Title: NCU03781 CobW domain-containing protein in Neurospora crassa

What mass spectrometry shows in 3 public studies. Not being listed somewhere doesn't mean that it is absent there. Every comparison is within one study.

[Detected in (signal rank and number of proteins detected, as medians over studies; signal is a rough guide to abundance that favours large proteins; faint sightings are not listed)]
• mycelium	#1600 of 3600 (1 study)
• cultured cells	#1800 of 3200 (2 studies, 1300 to 2300)
• conidia	#2200 of 3600 (1 study)